ITPR1 (Uncharacterized protein), Gallus gallus

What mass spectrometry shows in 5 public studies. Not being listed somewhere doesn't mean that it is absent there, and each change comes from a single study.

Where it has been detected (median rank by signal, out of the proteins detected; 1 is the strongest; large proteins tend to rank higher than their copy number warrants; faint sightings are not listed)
* DT40 cells [rank 2000 of 6100 (1 study)]
* bursa of Fabricius (Gallus gallus with Reticuloendotheliosis virus) [rank 2600 of 5600 (1 study)]
* brain [rank 4300 of 6300 (1 study)]

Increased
* day 15 vs day 1 of chondrogenic culture — chondrogenic micromass cultures from chicken embryonic limb bud chondroprogenitor cells — 2.1x (n=3)
* day 6 vs day 1 of chondrogenic culture — chondrogenic micromass cultures from chicken embryonic limb bud chondroprogenitor cells — 1.9x (n=3)

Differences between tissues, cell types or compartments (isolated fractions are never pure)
* migrasomes (collagen) vs cell body — Gallus gallus embryo cells — 2.6x higher (n=3)